# PF3D7_0728200 – Actin-like protein, putative, Plasmodium falciparum [Q8IBH5]

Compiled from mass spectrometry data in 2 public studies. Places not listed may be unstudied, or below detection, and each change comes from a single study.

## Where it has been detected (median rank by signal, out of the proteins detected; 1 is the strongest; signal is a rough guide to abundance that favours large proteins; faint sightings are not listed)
* stage V gametocytes [#1300 of 2300 (1 study)]

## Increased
* Plasmodium falciparum IGP2 gametocytes in cultured human red blood cells; DPL deletion vs wild type, day 6: 2.1x (n=4)
* Plasmodium falciparum IGP2 gametocytes in cultured human red blood cells; DPL deletion vs wild type, day 9: 1.8x (n=4)

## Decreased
* Plasmodium falciparum parasites in cultured human red blood cells, whole cell lysate; GID2 knockout vs wild type: 1.7x (n=5)